## Peter pan homolog (Ppan) in Rattus norvegicus

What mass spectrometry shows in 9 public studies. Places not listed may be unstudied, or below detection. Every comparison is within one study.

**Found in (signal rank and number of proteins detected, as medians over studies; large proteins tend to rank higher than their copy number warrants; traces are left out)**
R28 cells [no. 860 of 4200 (1 study)]
heart primordium [no. 1700 of 7200 (1 study)]
primitive heart tube [no. 2300 of 7100 (1 study)]
INS-1 cells [no. 2000 of 5000 (1 study)]
NR8383 cells [no. 3500 of 6000 (1 study)]
bone marrow mesenchymal stromal cells [no. 4200 of 7300 (1 study)]
heart [no. 4200 of 6700 (1 study)]
INS-1E cells [no. 5400 of 10000 (1 study)]
neurointermediate lobe of pituitary [no. 5300 of 7800 (1 study)]

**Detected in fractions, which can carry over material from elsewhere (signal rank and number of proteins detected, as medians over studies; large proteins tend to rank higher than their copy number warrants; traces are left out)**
INS-1E cells, nucleus [no. 1600 of 9300 (1 study)]
L6 myoblasts, membranes [no. 1600 of 6200 (1 study)]

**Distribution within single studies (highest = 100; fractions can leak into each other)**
fractions of INS-1E cells: nucleus 100, whole 12, membranes 8, cytoplasm 2

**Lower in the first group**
membrane-enriched fraction of rat L6 myoblast cell line differentiated into myotubes | 3 days of differentiation vs undifferentiated myoblasts | 1.9× (n=3)
membrane-enriched fraction of rat L6 myoblast cell line differentiated into myotubes | 7-day myotubes vs undifferentiated myoblasts | 2× (n=3)

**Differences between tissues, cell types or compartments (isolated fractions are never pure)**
Rattus norvegicus INS-1E cells | cytoplasm vs total lysate | 8.7× lower (n=3)
Rattus norvegicus INS-1E cells | membrane fraction vs total lysate | 1.7× lower (n=3)
Rattus norvegicus INS-1E cells | nucleus vs total lysate | 7.8× higher (n=3)